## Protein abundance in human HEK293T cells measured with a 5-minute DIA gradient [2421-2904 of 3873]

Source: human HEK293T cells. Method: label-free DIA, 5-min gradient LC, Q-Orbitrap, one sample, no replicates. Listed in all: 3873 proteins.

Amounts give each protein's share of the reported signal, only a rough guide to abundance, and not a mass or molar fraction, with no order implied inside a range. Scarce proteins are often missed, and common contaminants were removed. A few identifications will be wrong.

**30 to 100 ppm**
gene,accession,description
AAK1,Q2M2I8,AP2-associated protein kinase 1
ABCC1,P33527,Multidrug resistance-associated protein 1
ABHD12,Q8N2K0,Lysophosphatidylserine lipase ABHD12
ABI1,Q8IZP0,Abl interactor 1
ABI2,Q9NYB9,Abl interactor 2
ABR,Q12979,Active breakpoint cluster region-related protein
ABRAXAS2,Q15018,BRISC complex subunit Abraxas 2
ACAD11,Q709F0,Acyl-CoA dehydrogenase family member 11
ACADS,P16219,"Short-chain specific acyl-CoA dehydrogenase, mitochondrial"
ACOX1,Q15067,Peroxisomal acyl-coenzyme A oxidase 1
ACTR10,Q9NZ32,Actin-related protein 10
ACY1,Q03154,Aminoacylase-1
ADD2,P35612,Beta-adducin
ADGRL2,O95490,Adhesion G protein-coupled receptor L2
AGAP3,Q96P47,"Arf-GAP with GTPase, ANK repeat and PH domain-containing protein 3"
AGO1,Q9UL18,Protein argonaute-1
AGPAT1,Q99943,1-acyl-sn-glycerol-3-phosphate acyltransferase alpha
AKAP9,Q99996,A-kinase anchor protein 9
ALDH4A1,P30038,"Delta-1-pyrroline-5-carboxylate dehydrogenase, mitochondrial"
ALG12,Q9BV10,"Dol-P-Man:Man(7)GlcNAc(2)-PP-Dol alpha-1,6-mannosyltransferase"
ALG8,Q9BVK2,"Dolichyl pyrophosphate Glc1Man9GlcNAc2 alpha-1,3-glucosyltransferase"
ANXA4,P09525,Annexin A4
AP3B1,O00203,AP-3 complex subunit beta-1
APAF1,O14727,Apoptotic protease-activating factor 1
ARAF,P10398,Serine/threonine-protein kinase A-Raf
ARAP1,Q96P48,"Arf-GAP with Rho-GAP domain, ANK repeat and PH domain-containing protein 1"
ARF6,P62330,ADP-ribosylation factor 6
ARFGAP3,Q9NP61,ADP-ribosylation factor GTPase-activating protein 3
ARHGEF12,Q9NZN5,Rho guanine nucleotide exchange factor 12
ARHGEF7,Q14155,Rho guanine nucleotide exchange factor 7
ARID1A,O14497,AT-rich interactive domain-containing protein 1A
ARID4B,Q4LE39,AT-rich interactive domain-containing protein 4B
ARIH1,Q9Y4X5,E3 ubiquitin-protein ligase ARIH1
ARL6,Q9H0F7,ADP-ribosylation factor-like protein 6
ARMC6,Q6NXE6,Armadillo repeat-containing protein 6
ARPC4,P59998,Actin-related protein 2/3 complex subunit 4
AS3MT,Q9HBK9,Arsenite methyltransferase
ASCC2,Q9H1I8,Activating signal cointegrator 1 complex subunit 2
ASCC3,Q8N3C0,Activating signal cointegrator 1 complex subunit 3
ASL,P04424,Argininosuccinate lyase
ATG9A,Q7Z3C6,Autophagy-related protein 9A
ATP6V0A2,Q9Y487,V-type proton ATPase 116 kDa subunit a 2
ATP7B,P35670,Copper-transporting ATPase 2
BABAM1,Q9NWV8,BRISC and BRCA1-A complex member 1
BASP1,P80723,Brain acid soluble protein 1
BCL2L13,Q9BXK5,Bcl-2-like protein 13
BIRC6,Q9NR09,Dual E2 ubiquitin-conjugating enzyme/E3 ubiquitin-protein ligase BIRC6
BLM,P54132,RecQ-like DNA helicase BLM
BLOC1S4,Q9NUP1,Biogenesis of lysosome-related organelles complex 1 subunit 4
BOD1L1,Q8NFC6,Biorientation of chromosomes in cell division protein 1-like 1
BRAF,P15056,Serine/threonine-protein kinase B-raf
BRAP,Q7Z569,BRCA1-associated protein
BRCC3,P46736,Lys-63-specific deubiquitinase BRCC36
BRD1,O95696,Bromodomain-containing protein 1
BRD8,Q9H0E9,Bromodomain-containing protein 8
C2CD5,Q86YS7,C2 domain-containing protein 5
CAP2,P40123,Adenylyl cyclase-associated protein 2
CAPG,P40121,Macrophage-capping protein
CARS2,Q9HA77,"Probable cysteine--tRNA ligase, mitochondrial"
CAT,P04040,Catalase
CBLL1,Q75N03,E3 ubiquitin-protein ligase Hakai
CCDC25,Q86WR0,Coiled-coil domain-containing protein 25
CCDC43,Q96MW1,Coiled-coil domain-containing protein 43
CCDC97,Q96F63,Coiled-coil domain-containing protein 97
CCZ1B/CCZ1,P86790,Vacuolar fusion protein CCZ1 homolog B
CDC20,Q12834,Cell division cycle protein 20 homolog
CDC40,O60508,Pre-mRNA-processing factor 17
CDK16,Q00536,Cyclin-dependent kinase 16
CDK5RAP3,Q96JB5,CDK5 regulatory subunit-associated protein 3
CEP43,O95684,Centrosomal protein 43
CEP55,Q53EZ4,Centrosomal protein of 55 kDa
CFL2,Q9Y281,Cofilin-2
CHAMP1,Q96JM3,Chromosome alignment-maintaining phosphoprotein 1
CHD3,Q12873,Chromodomain-helicase-DNA-binding protein 3
CHML,P26374,Rab proteins geranylgeranyltransferase component A 2
CHTF18,Q8WVB6,Chromosome transmission fidelity protein 18 homolog
CIAO1,O76071,Probable cytosolic iron-sulfur protein assembly protein CIAO1
CISD1,Q9NZ45,CDGSH iron-sulfur domain-containing protein 1
CIT,O14578,Citron Rho-interacting kinase
CKS2,P33552,Cyclin-dependent kinases regulatory subunit 2
CLCC1,Q96S66,Chloride channel CLIC-like protein 1
CLGN,O14967,Calmegin
CLIP1,P30622,CAP-Gly domain-containing linker protein 1
CNOT11,Q9UKZ1,CCR4-NOT transcription complex subunit 11
CNOT3,O75175,CCR4-NOT transcription complex subunit 3
CNOT9,Q92600,CCR4-NOT transcription complex subunit 9
COG1,Q8WTW3,Conserved oligomeric Golgi complex subunit 1
COG5,Q9UP83,Conserved oligomeric Golgi complex subunit 5
COG7,P83436,Conserved oligomeric Golgi complex subunit 7
COMMD3,Q9UBI1,COMM domain-containing protein 3
CPSF2,Q9P2I0,Cleavage and polyadenylation specificity factor subunit 2
CPSF4,O95639,Cleavage and polyadenylation specificity factor subunit 4
CREBBP,Q92793,CREB-binding protein
CRTAP,O75718,Cartilage-associated protein
CRYL1,Q9Y2S2,Lambda-crystallin homolog
CRYZL1,O95825,Quinone oxidoreductase-like protein 1
CTSH,P09668,Pro-cathepsin H
CTU1,Q7Z7A3,Cytoplasmic tRNA 2-thiolation protein 1
CUSTOS,Q96C57,Protein CUSTOS
CUX1,P39880,Homeobox protein cut-like 1
CXXC1,Q9P0U4,CXXC-type zinc finger protein 1
CYP51A1,Q16850,Lanosterol 14-alpha demethylase
DAG1,Q14118,Dystroglycan 1
DCAF1,Q9Y4B6,DDB1- and CUL4-associated factor 1
DDX41,Q9UJV9,Probable ATP-dependent RNA helicase DDX41
DDX51,Q8N8A6,ATP-dependent RNA helicase DDX51
DDX52,Q9Y2R4,Probable ATP-dependent RNA helicase DDX52
DERA,Q9Y315,Deoxyribose-phosphate aldolase
DHCR24,Q15392,Delta(24)-sterol reductase
DLGAP5,Q15398,Disks large-associated protein 5
DNAAF10,Q96MX6,Dynein axonemal assembly factor 10
DNAJC10,Q8IXB1,DnaJ homolog subfamily C member 10
DNAJC17,Q9NVM6,DnaJ homolog subfamily C member 17
DNPH1,O43598,5-hydroxymethyl-dUMP N-hydrolase
DPH2,Q9BQC3,2-(3-amino-3-carboxypropyl)histidine synthase subunit 2
DSN1,Q9H410,Kinetochore-associated protein DSN1 homolog
DSP,P15924,Desmoplakin
DSTN,P60981,Destrin
DTNA,Q9Y4J8,Dystrobrevin alpha
EARS2,Q5JPH6,"Nondiscriminating glutamyl-tRNA synthetase EARS2, mitochondrial"
ECT2,Q9H8V3,Protein ECT2
EGLN1,Q9GZT9,Egl nine homolog 1
EIF2B2,P49770,Translation initiation factor eIF2B subunit beta
ELF2,Q15723,ETS-related transcription factor Elf-2
ELP1,O95163,Elongator complex protein 1
ENAH,Q8N8S7,Protein enabled homolog
ENPP1,P22413,Ectonucleotide pyrophosphatase/phosphodiesterase family member 1
EPPK1,P58107,Epiplakin
EPS15,P42566,Epidermal growth factor receptor substrate 15
EPS15L1,Q9UBC2,Epidermal growth factor receptor substrate 15-like 1
EPS8,Q12929,Epidermal growth factor receptor kinase substrate 8
ERAP1,Q9NZ08,Endoplasmic reticulum aminopeptidase 1
ERC1,Q8IUD2,ELKS/Rab6-interacting/CAST family member 1
ERLEC1,Q96DZ1,Endoplasmic reticulum lectin 1
ERLIN1,O75477,Erlin-1
ESF1,Q9H501,ESF1 homolog
ETFDH,Q16134,"Electron transfer flavoprotein-ubiquinone oxidoreductase, mitochondrial"
EXOC4,Q96A65,Exocyst complex component 4
EXOC6B,Q9Y2D4,Exocyst complex component 6B
EXTL2,Q9UBQ6,Exostosin-like 2
FAHD2B/FAHD2A,Q6P2I3,"Oxaloacetate tautomerase FAHD2B, mitochondrial"
FAIM,Q9NVQ4,Fas apoptotic inhibitory molecule 1
FAM120B,Q96EK7,Constitutive coactivator of peroxisome proliferator-activated receptor gamma
FBXO30,Q8TB52,F-box only protein 30
FHOD1,Q9Y613,FH1/FH2 domain-containing protein 1
FIBP,O43427,Acidic fibroblast growth factor intracellular-binding protein
FIGNL1,Q6PIW4,Fidgetin-like protein 1
FNBP4,Q8N3X1,Formin-binding protein 4
FPGT,O14772,Fucose-1-phosphate guanylyltransferase
FTH1,P02794,Ferritin heavy chain
FTO,Q9C0B1,Alpha-ketoglutarate-dependent dioxygenase FTO
FXR2,P51116,RNA-binding protein FXR2
GATD1,Q8NB37,Glutamine amidotransferase-like class 1 domain-containing protein 1
GCFC2,P16383,Intron Large complex component GCFC2
GGCX,P38435,Vitamin K-dependent gamma-carboxylase
GIT1,Q9Y2X7,ARF GTPase-activating protein GIT1
GLCCI1,Q86VQ1,Glucocorticoid-induced transcript 1 protein
GLDC,P23378,"Glycine dehydrogenase (decarboxylating), mitochondrial"
GLMP,Q8WWB7,Glycosylated lysosomal membrane protein
GLUL,P15104,Glutamine synthetase
GNAQ,P50148,Guanine nucleotide-binding protein G(q) subunit alpha
GNB1L,Q9BYB4,Guanine nucleotide-binding protein subunit beta-like protein 1
GOLGA3,Q08378,Golgin subfamily A member 3
GOLGA4,Q13439,Golgin subfamily A member 4
GOLGB1,Q14789,Golgin subfamily B member 1
GOLPH3,Q9H4A6,Golgi phosphoprotein 3
GPCPD1,Q9NPB8,Glycerophosphocholine phosphodiesterase GPCPD1
GRK6,P43250,G protein-coupled receptor kinase 6
GRN,P28799,Progranulin
GTF2B,Q00403,Transcription initiation factor IIB
GTF2F1,P35269,General transcription factor IIF subunit 1
GTF2H3,Q13889,General transcription factor IIH subunit 3
GTF3C3,Q9Y5Q9,General transcription factor 3C polypeptide 3
GTPBP2,Q9BX10,GTP-binding protein 2
HARS2,P49590,"Histidine--tRNA ligase, mitochondrial"
HDAC6,Q9UBN7,Protein deacetylase HDAC6
HEATR6,Q6AI08,HEAT repeat-containing protein 6
HERC2,O95714,E3 ubiquitin-protein ligase HERC2
HERC4,Q5GLZ8,Probable E3 ubiquitin-protein ligase HERC4
HERC5,Q9UII4,E3 ISG15--protein ligase HERC5
HINT3,Q9NQE9,Adenosine 5'-monophosphoramidase HINT3
HIP1,O00291,Huntingtin-interacting protein 1
HMBS,P08397,Porphobilinogen deaminase
HMOX2,P30519,Heme oxygenase 2
HOMEZ,Q8IX15,Homeobox and leucine zipper protein Homez
HS1BP3,Q53T59,HCLS1-binding protein 3
IFT56,A0AVF1,Intraflagellar transport protein 56
IFT74,Q96LB3,Intraflagellar transport protein 74 homolog
IMP3,Q9NV31,U3 small nucleolar ribonucleoprotein protein IMP3
INCENP,Q9NQS7,Inner centromere protein
INTS13,Q9NVM9,Integrator complex subunit 13
INTS4,Q96HW7,Integrator complex subunit 4
INTS5,Q6P9B9,Integrator complex subunit 5
INTS8,Q75QN2,Integrator complex subunit 8
INTS9,Q9NV88,Integrator complex subunit 9
IRAK1,P51617,Interleukin-1 receptor-associated kinase 1
IRAK4,Q9NWZ3,Interleukin-1 receptor-associated kinase 4
IRF2BP2,Q7Z5L9,Interferon regulatory factor 2-binding protein 2
ITGAV,P06756,Integrin alpha-V
ITSN1,Q15811,Intersectin-1
JUN,P05412,Transcription factor Jun
KDM3B,Q7LBC6,Lysine-specific demethylase 3B
KIF15,Q9NS87,Kinesin-like protein KIF15
KIF1A,Q12756,Kinesin-like protein KIF1A
KIFC1,Q9BW19,Kinesin-like protein KIFC1
KLHDC4,Q8TBB5,Kelch domain-containing protein 4
KNSTRN,Q9Y448,Small kinetochore-associated protein
LAMC1,P11047,Laminin subunit gamma-1
LAMTOR2,Q9Y2Q5,Ragulator complex protein LAMTOR2
LARP4B,Q92615,La-related protein 4B
LARP6,Q9BRS8,La-related protein 6
LEMD2,Q8NC56,LEM domain-containing protein 2
LEO1,Q8WVC0,RNA polymerase-associated protein LEO1
LIN7A,O14910,Protein lin-7 homolog A
LIPT2,A6NK58,"Octanoyl-[acyl-carrier-protein]:protein N-octanoyltransferase LIPT2, mitochondrial"
LPGAT1,Q92604,Acyl-CoA:lysophosphatidylglycerol acyltransferase 1
LRRC8C,Q8TDW0,Volume-regulated anion channel subunit LRRC8C
LRRFIP1,Q32MZ4,Leucine-rich repeat flightless-interacting protein 1
LSM14B,Q9BX40,Protein LSM14 homolog B
MACROH2A2,Q9P0M6,Core histone macro-H2A.2
MAD1L1,Q9Y6D9,Mitotic spindle assembly checkpoint protein MAD1
MAGEA10,P43363,Melanoma-associated antigen 10
MAN1A2,O60476,"Mannosyl-oligosaccharide 1,2-alpha-mannosidase IB"
MAP1A,P78559,Microtubule-associated protein 1A
MAPK14,Q16539,Mitogen-activated protein kinase 14
MAPK9,P45984,Mitogen-activated protein kinase 9
MARK1,Q9P0L2,Serine/threonine-protein kinase MARK1
MARK2,Q7KZI7,Serine/threonine-protein kinase MARK2
MBLAC2,Q68D91,Acyl-coenzyme A thioesterase MBLAC2
MCUR1,Q96AQ8,Mitochondrial calcium uniporter regulator 1
MDP1,Q86V88,Magnesium-dependent phosphatase 1
ME1,P48163,NADP-dependent malic enzyme
MEAK7,Q6P9B6,MTOR-associated protein MEAK7
MED1,Q15648,Mediator of RNA polymerase II transcription subunit 1
MED16,Q9Y2X0,Mediator of RNA polymerase II transcription subunit 16
MED23,Q9ULK4,Mediator of RNA polymerase II transcription subunit 23
MED27,Q6P2C8,Mediator of RNA polymerase II transcription subunit 27
MKRN2,Q9H000,E3 ubiquitin-protein ligase makorin-2
MLYCD,O95822,"Malonyl-CoA decarboxylase, mitochondrial"
MOB4,Q9Y3A3,MOB-like protein phocein
MPHOSPH10,O00566,U3 small nucleolar ribonucleoprotein protein MPP10
MPP2,Q14168,MAGUK p55 subfamily member 2
MRPL44,Q9H9J2,Large ribosomal subunit protein mL44
MRPL50,Q8N5N7,Large ribosomal subunit protein mL50
MRPS18C,Q9Y3D5,Small ribosomal subunit protein bS18m
MRPS31,Q92665,Small ribosomal subunit protein mS31
MRPS33,Q9Y291,Small ribosomal subunit protein mS33
MSRB2,Q9Y3D2,"Methionine-R-sulfoxide reductase B2, mitochondrial"
MTFP1,Q9UDX5,Mitochondrial fission process protein 1
MTMR1,Q13613,Phosphatidylinositol-3-phosphate phosphatase MTMR1
MTMR3,Q13615,"Phosphatidylinositol-3,5-bisphosphate 3-phosphatase MTMR3"
MTPAP,Q9NVV4,"Poly(A) RNA polymerase, mitochondrial"
MVK,Q03426,Mevalonate kinase
MYO18A,Q92614,Unconventional myosin-XVIIIa
MYO1E,Q12965,Unconventional myosin-Ie
N4BP1,O75113,NEDD4-binding protein 1
NABP2,Q9BQ15,SOSS complex subunit B1
NACC1,Q96RE7,Nucleus accumbens-associated protein 1
NAGLU,P54802,Alpha-N-acetylglucosaminidase
NBAS,A2RRP1,NBAS subunit of NRZ tethering complex
NBN,O60934,Nibrin
NCK1,P16333,SH2/SH3 adapter protein NCK1
NDRG1,Q92597,Protein NDRG1
NDRG2,Q9UN36,Protein NDRG2
NEMF,O60524,Ribosome quality control complex subunit NEMF
NF1,P21359,Neurofibromin
NME3,Q13232,Nucleoside diphosphate kinase 3
NOL8,Q76FK4,Nucleolar protein 8
NOP14,P78316,Nucleolar protein 14
NOTCH2,Q04721,Neurogenic locus notch homolog protein 2
NR2C2,P49116,Nuclear receptor subfamily 2 group C member 2
NR2C2AP,Q86WQ0,Nuclear receptor 2C2-associated protein
NRDE2,Q9H7Z3,Nuclear exosome regulator NRDE2
NSD2,O96028,Histone-lysine N-methyltransferase NSD2
NSUN5,Q96P11,28S rRNA (cytosine-C(5))-methyltransferase
NT5DC3,Q86UY8,5'-nucleotidase domain-containing protein 3
NUBP1,P53384,Cytosolic Fe-S cluster assembly factor NUBP1
NUCB1,Q02818,Nucleobindin-1
NUFIP2,Q7Z417,FMR1-interacting protein NUFIP2
NUP85,Q9BW27,Nuclear pore complex protein Nup85
NUP88,Q99567,Nuclear pore complex protein Nup88
NXN,Q6DKJ4,Nucleoredoxin
OTUD4,Q01804,OTU domain-containing protein 4
OXR1,Q8N573,Oxidation resistance protein 1
PABPC4,Q13310,Polyadenylate-binding protein 4
PAG1,Q9NWQ8,Phosphoprotein associated with glycosphingolipid-enriched microdomains 1
PAK4,O96013,Serine/threonine-protein kinase PAK 4
PANK2,Q9BZ23,"Pantothenate kinase 2, mitochondrial"
PARN,O95453,Poly(A)-specific ribonuclease PARN
PARS2,Q7L3T8,"Probable proline--tRNA ligase, mitochondrial"
PC,P11498,"Pyruvate carboxylase, mitochondrial"
PCM1,Q15154,Pericentriolar material 1 protein
PCMT1,P22061,Protein-L-isoaspartate(D-aspartate) O-methyltransferase
PDS5B,Q9NTI5,Sister chromatid cohesion protein PDS5 homolog B
PEX5,P50542,Peroxisomal targeting signal 1 receptor
PGM2,Q96G03,Phosphopentomutase
PGM2L1,Q6PCE3,"Glucose 1,6-bisphosphate synthase"
PHF14,O94880,PHD finger protein 14
PIGS,Q96S52,GPI-anchor transamidase component PIGS
PLA2G4A,P47712,Cytosolic phospholipase A2
PLEKHA5,Q9HAU0,Pleckstrin homology domain-containing family A member 5
PLIN2,Q99541,Perilipin-2
PLOD2,O00469,"Procollagen-lysine,2-oxoglutarate 5-dioxygenase 2"
PNKP,Q96T60,Bifunctional polynucleotide phosphatase/kinase
PNN,Q9H307,Pinin
POGK,Q9P215,Pogo transposable element with KRAB domain
POLD2,P49005,DNA polymerase delta subunit 2
POLE,Q07864,DNA polymerase epsilon catalytic subunit A
POLR1B,Q9H9Y6,DNA-directed RNA polymerase I subunit RPA2
POLR3E,Q9NVU0,DNA-directed RNA polymerase III subunit RPC5
POMGNT2,Q8NAT1,"Protein O-linked-mannose beta-1,4-N-acetylglucosaminyltransferase 2"
PPP3CA,Q08209,Protein phosphatase 3 catalytic subunit alpha
PRC1,O43663,Protein regulator of cytokinesis 1
PREPL,Q4J6C6,Prolyl endopeptidase-like
PRKCA,P17252,Protein kinase C alpha type
PRKCI,P41743,Protein kinase C iota type
PRKD1,Q15139,Serine/threonine-protein kinase D1
PRKRA,O75569,Interferon-inducible double-stranded RNA-dependent protein kinase activator A
PRORP,O15091,Mitochondrial ribonuclease P catalytic subunit
PRPF39,Q86UA1,Pre-mRNA-processing factor 39
PRRC2B,Q5JSZ5,Protein PRRC2B
PSME4,Q14997,Proteasome activator complex subunit 4
PTGES2,Q9H7Z7,Prostaglandin E synthase 2
PTPMT1,Q8WUK0,Phosphatidylglycerophosphatase and protein-tyrosine phosphatase 1
PTPN9,P43378,Tyrosine-protein phosphatase non-receptor type 9
PXN,P49023,Paxillin
PYCR3,Q53H96,Pyrroline-5-carboxylate reductase 3
QSER1,Q2KHR3,Glutamine and serine-rich protein 1
RABEP1,Q15276,Rab GTPase-binding effector protein 1
RABL6,Q3YEC7,Rab-like protein 6
RACGAP1,Q9H0H5,Rac GTPase-activating protein 1
RAD51C,O43502,DNA repair protein RAD51 homolog 3
RANBP10,Q6VN20,Ran-binding protein 10
RANBP3,Q9H6Z4,Ran-binding protein 3
RAP1GDS1,P52306,Rap1 GTPase-GDP dissociation stimulator 1
RASA1,P20936,Ras GTPase-activating protein 1
RAVER2,Q9HCJ3,Ribonucleoprotein PTB-binding 2
RBM19,Q9Y4C8,Probable RNA-binding protein 19
RBM20,Q5T481,RNA-binding protein 20
RBM22,Q9NW64,Pre-mRNA-splicing factor RBM22
RBM26,Q5T8P6,RNA-binding protein 26
RBM27,Q9P2N5,RNA-binding protein 27
RBM6,P78332,RNA-binding protein 6
RCL1,Q9Y2P8,RNA 3'-terminal phosphate cyclase-like protein
REL,Q04864,Proto-oncogene c-Rel
RETSAT,Q6NUM9,"All-trans-retinol 13,14-reductase"
RHOG,P84095,Rho-related GTP-binding protein RhoG
RHOT1,Q8IXI2,Mitochondrial Rho GTPase 1
RIPK1,Q13546,Receptor-interacting serine/threonine-protein kinase 1
RIPK2,O43353,Receptor-interacting serine/threonine-protein kinase 2
RMI2,Q96E14,RecQ-mediated genome instability protein 2
RNASET2,O00584,Ribonuclease T2
RNF213,Q63HN8,E3 ubiquitin-protein ligase RNF213
RNF214,Q8ND24,RING finger protein 214
RRM2,P31350,Ribonucleoside-diphosphate reductase subunit M2
RRP7A,Q9Y3A4,Ribosomal RNA-processing protein 7 homolog A
RSBN1,Q5VWQ0,Lysine-specific demethylase 9
RSF1,Q96T23,Remodeling and spacing factor 1
SACM1L,Q9NTJ5,Phosphatidylinositol-3-phosphatase SAC1
SAP18,O00422,Histone deacetylase complex subunit SAP18
SASS6,Q6UVJ0,Spindle assembly abnormal protein 6 homolog
SBF1,O95248,Myotubularin-related protein 5
SCAF1,Q9H7N4,"Splicing factor, arginine/serine-rich 19"
SCYL2,Q6P3W7,SCY1-like protein 2
SDCBP,O00560,Syntenin-1
SEC24D,O94855,Protein transport protein Sec24D
SEC31A,O94979,Protein transport protein Sec31A
SEPTIN6,Q14141,Septin-6
SEPTIN8,Q92599,Septin-8
SETD1A,O15047,Histone-lysine N-methyltransferase SETD1A
SETD2,Q9BYW2,Histone-lysine N-methyltransferase SETD2
SETD3,Q86TU7,Actin-histidine N-methyltransferase
SGF29,Q96ES7,SAGA-associated factor 29
SH3BP1,Q9Y3L3,SH3 domain-binding protein 1
SH3PXD2B,A1X283,SH3 and PX domain-containing protein 2B
SHPK,Q9UHJ6,Sedoheptulokinase
SHTN1,A0MZ66,Shootin-1
SIAE,Q9HAT2,Sialate O-acetylesterase
SIGMAR1,Q99720,Sigma non-opioid intracellular receptor 1
SIRT2,Q8IXJ6,NAD-dependent protein deacetylase sirtuin-2
SKIC3,Q6PGP7,Superkiller complex protein 3
SLC12A2,P55011,Solute carrier family 12 member 2
SLC12A4,Q9UP95,Solute carrier family 12 member 4
SLC25A17,O43808,Peroxisomal membrane protein PMP34
SLC27A4,Q6P1M0,Long-chain fatty acid transport protein 4
SLC30A9,Q6PML9,"Proton-coupled zinc antiporter SLC30A9, mitochondrial"
SLC35E1,Q96K37,Solute carrier family 35 member E1
SLX9,Q9NSI2,Ribosome biogenesis protein SLX9 homolog
SMARCA4,P51532,SWI/SNF-related matrix-associated actin-dependent regulator of chromatin subfamily A member 4
SMARCD1,Q96GM5,SWI/SNF-related matrix-associated actin-dependent regulator of chromatin subfamily D member 1
SMC5,Q8IY18,Structural maintenance of chromosomes protein 5
SMN1,Q16637,Survival motor neuron protein
SMUG1,Q53HV7,Single-strand selective monofunctional uracil DNA glycosylase
SNX17,Q15036,Sorting nexin-17
SNX18,Q96RF0,Sorting nexin-18
SORBS3,O60504,Vinexin
SPAST,Q9UBP0,Spastin
SPTLC2,O15270,Serine palmitoyltransferase 2
SREK1IP1,Q8N9Q2,Protein SREK1IP1
SSH3,Q8TE77,Protein phosphatase Slingshot homolog 3
STAM2,O75886,Signal transducing adapter molecule 2
STAMBP,O95630,STAM-binding protein
STRIP1,Q5VSL9,Striatin-interacting protein 1
STX12,Q86Y82,Syntaxin-12
STX4,Q12846,Syntaxin-4
STX5,Q13190,Syntaxin-5
SUN1,O94901,SUN domain-containing protein 1
TBC1D10A,Q9BXI6,TBC1 domain family member 10A
TBC1D10B,Q4KMP7,TBC1 domain family member 10B
TBC1D5,Q92609,TBC1 domain family member 5
TBK1,Q9UHD2,Serine/threonine-protein kinase TBK1
TBL1XR1,Q9BZK7,F-box-like/WD repeat-containing protein TBL1XR1
TCAF1,Q9Y4C2,TRPM8 channel-associated factor 1
TCF20,Q9UGU0,Transcription factor 20
TCP11L1,Q9NUJ3,T-complex protein 11-like protein 1
TDP1,Q9NUW8,Tyrosyl-DNA phosphodiesterase 1
TEX264,Q9Y6I9,Testis-expressed protein 264
TFB1M,Q8WVM0,"Dimethyladenosine transferase 1, mitochondrial"
THOC5,Q13769,THO complex subunit 5
THOC6,Q86W42,THO complex subunit 6
THUMPD3,Q9BV44,tRNA (guanine(6)-N(2))-methyltransferase THUMP3
TIAL1,Q01085,Nucleolysin TIAR
TIMM50,Q3ZCQ8,Mitochondrial import inner membrane translocase subunit TIM50
TIMMDC1,Q9NPL8,"Complex I assembly factor TIMMDC1, mitochondrial"
TJP2,Q9UDY2,Tight junction protein 2
TMEM245,Q9H330,Transmembrane protein 245
TMEM43,Q9BTV4,Transmembrane protein 43
TNRC6B,Q9UPQ9,Trinucleotide repeat-containing gene 6B protein
TOM1L1,O75674,TOM1-like protein 1
TOR2A,Q5JU69,Torsin-2A
TRAF2,Q12933,TNF receptor-associated factor 2
TRAPPC6B,Q86SZ2,Trafficking protein particle complex subunit 6B
TRAPPC8,Q9Y2L5,Trafficking protein particle complex subunit 8
TRIM11,Q96F44,E3 ubiquitin-protein ligase TRIM11
TRIM27,P14373,Zinc finger protein RFP
TRIP10,Q15642,Cdc42-interacting protein 4
TSEN34,Q9BSV6,tRNA-splicing endonuclease subunit Sen34
TTK,P33981,Dual specificity protein kinase TTK
TUBGCP2,Q9BSJ2,Gamma-tubulin complex component 2
TXLNA,P40222,Alpha-taxilin
UBE3C,Q15386,Ubiquitin-protein ligase E3C
UBR5,O95071,E3 ubiquitin-protein ligase UBR5
UBXN4,Q92575,UBX domain-containing protein 4
UCK2,Q9BZX2,Uridine-cytidine kinase 2
UFSP2,Q9NUQ7,Ufm1-specific protease 2
UNG,P13051,Uracil-DNA glycosylase
UPF2,Q9HAU5,Regulator of nonsense transcripts 2
UQCRFS1,P47985,"Cytochrome b-c1 complex subunit Rieske, mitochondrial"
USE1,Q9NZ43,Vesicle transport protein USE1
USP22,Q9UPT9,Ubiquitin carboxyl-terminal hydrolase 22
USP28,Q96RU2,Ubiquitin carboxyl-terminal hydrolase 28
USP48,Q86UV5,Ubiquitin carboxyl-terminal hydrolase 48
VCPIP1,Q96JH7,Deubiquitinating protein VCPIP1
VPS13C,Q709C8,Intermembrane lipid transfer protein VPS13C
VPS33A,Q96AX1,Vacuolar protein sorting-associated protein 33A
VPS33B,Q9H267,Vacuolar protein sorting-associated protein 33B
VWA8,A3KMH1,von Willebrand factor A domain-containing protein 8
WAPL,Q7Z5K2,Wings apart-like protein homolog
WARS2,Q9UGM6,"Tryptophan--tRNA ligase, mitochondrial"
WASF1,Q92558,Actin-binding protein WASF1
WASHC1/WASH4P/WASH3P/…,A8K0Z3,WASH complex subunit 1
WDR89,Q96FK6,WD repeat-containing protein 89
WNK1,Q9H4A3,Serine/threonine-protein kinase WNK1
XAB2,Q9HCS7,Pre-mRNA-splicing factor SYF1
XPO4,Q9C0E2,Exportin-4
XPO6,Q96QU8,Exportin-6
XRN1,Q8IZH2,5'-3' exoribonuclease 1
XYLB,O75191,Xylulose kinase
YBX1,P67809,Y-box-binding protein 1
YKT6,O15498,Synaptobrevin homolog YKT6
YTHDF1,Q9BYJ9,YTH domain-containing family protein 1
ZC3H13,Q5T200,Zinc finger CCCH domain-containing protein 13
ZC3H7A,Q8IWR0,Zinc finger CCCH domain-containing protein 7A
ZC3H7B,Q9UGR2,Zinc finger CCCH domain-containing protein 7B
ZCCHC17,Q9NP64,Zinc finger CCHC domain-containing protein 17
ZCCHC3,Q9NUD5,Zinc finger CCHC domain-containing protein 3
ZMYM4,Q5VZL5,Zinc finger MYM-type protein 4
ZMYND8,Q9ULU4,MYND-type zinc finger-containing chromatin reader ZMYND8
ZNF503,Q96F45,Zinc finger protein 503
ZNF512B,Q96KM6,Zinc finger protein 512B
ZNF592,Q92610,Zinc finger protein 592
ZNF638,Q14966,Zinc finger protein 638
ZNF768,Q9H5H4,Zinc finger protein 768
ZNG1C/ZNG1E/ZNG1B/…,Q5JTY5,Zinc-regulated GTPase metalloprotein activator 1C